## Streptomyces coelicolor SCO4253 – Phage tail sheath family protein

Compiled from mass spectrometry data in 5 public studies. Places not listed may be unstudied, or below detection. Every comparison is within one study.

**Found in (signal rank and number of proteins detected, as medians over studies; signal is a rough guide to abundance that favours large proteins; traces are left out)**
cultured cells	rank 530 of 1900 (4 studies, 110 to 900)

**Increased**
strain 2H1I vs wild type — Streptomyces coelicolor colonies grown on SFM agar — 4.3× (n=3)
strain 8H1B vs wild type — Streptomyces coelicolor colonies grown on SFM agar — 2.1× (n=3)
strain 9H1A vs wild type — Streptomyces coelicolor colonies grown on SFM agar — 4.6× (n=3)
strain 9H1B vs wild type — Streptomyces coelicolor colonies grown on SFM agar — 1.9× (n=3)

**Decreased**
M1152 vs M145 at 33 h after inoculation — mycelium of Streptomyces coelicolor M1152 from batch fermentations vs mycelium of Streptomyces coelicolor M145 from batch fermentations — 1.7× (n=3)
wblC deletion vs wild type, both treated with tetracycline — 70S ribosome fractions from Streptomyces coelicolor A3(2) wblC deletion mutant cells vs 70S ribosome fractions from wild-type Streptomyces coelicolor A3(2) cells — 2× (n=4)
atrA overexpression vs empty vector, both in scbA deletion strain, 27 h — Streptomyces coelicolor A3(2) scbA deletion strains grown on solid 79NG medium — 2.4× (n=3)